== Arabidopsis thaliana UGT74F2 (UDP-glycosyltransferase 74F2) [O22822] ==

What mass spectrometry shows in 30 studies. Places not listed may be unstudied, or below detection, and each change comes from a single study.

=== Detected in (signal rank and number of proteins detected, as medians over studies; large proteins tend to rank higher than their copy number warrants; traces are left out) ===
- seed [#930 of 7800 (1 study)]
- seedling (Arabidopsis thaliana with Actinacidiphila bryophytorum) [#940 of 2400 (1 study)]
- seedling (Arabidopsis thaliana with Actinacidiphila cocklensis) [#980 of 2400 (1 study)]
- seedling [#1400 of 4500 (14 studies, middle half 1200 to 1900)]
- dry seed [#1100 of 2800 (1 study)]
- whole plant [#1600 of 4600 (5 studies, 1000 to 6100)]
- leaf epidermis (Arabidopsis thaliana with Fusarium graminearum) [#1800 of 3600 (1 study)]
- root [#2500 of 6200 (4 studies, 1800 to 4200)]
- shoot [#2600 of 5200 (4 studies, 1900 to 3900)]

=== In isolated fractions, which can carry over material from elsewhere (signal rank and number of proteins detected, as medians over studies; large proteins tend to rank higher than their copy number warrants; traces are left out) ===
- seed, polysomes [#1700 of 6400 (1 study)]
- seed, monosomes [#1900 of 6300 (1 study)]

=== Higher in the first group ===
- leaves of mature rosette of Arabidopsis thaliana | ciaf1-1 mutant vs wild type Col-0 | 1.5× (n=2)
- roots of 14-day-old Arabidopsis thaliana seedlings grown on MS Gelzan plates | proUBQ10::sfGFP-MfnG (OMY-producing) vs wild type | 2.4× (n=3)
- seedlings of Arabidopsis thaliana Col-0 | 150 mM NaCl for 2 days vs untreated, in Col-0 | 2.7× (n=3)
- whole Arabidopsis thaliana plants | var1-1 mutant vs wild type, under cold stress at 12 °C | 7.4× (n=3)
- shoots of 14-day-old Arabidopsis thaliana seedlings grown on MS Gelzan plates | proUBQ10::sfGFP-MfnG (OMY-producing) vs wild type | 1.6× (n=3)
- Arabidopsis thaliana plants | carbon starvation vs control with carbon, in atg5 knockout | 2× (n=4)
- Arabidopsis thaliana plants | carbon starvation vs control with carbon, in atg7 knockout | 1.7× (n=4)
- Arabidopsis thaliana plants | carbon starvation vs control with carbon, in atg8 nine-gene mutant | 2.1× (n=4)
- Arabidopsis thaliana plants | nitrogen starvation vs control with nitrogen, in atg8 nine-gene mutant | 1.6× (n=4)

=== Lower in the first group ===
- 6-day-old Arabidopsis thaliana gun1-102 mutant seedlings | lincomycin vs untreated, in gun1-102 mutant | quantified only in gun1 control (n=3)

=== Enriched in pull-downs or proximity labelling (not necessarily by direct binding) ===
- streptavidin pull-downs from Arabidopsis thaliana seedlings expressing RGA-TurboID vs streptavidin pull-downs from Arabidopsis thaliana seedlings expressing GFP-TurboID | RGA-TurboID pull-down vs GFP-TurboID control | 2.8× (n=3)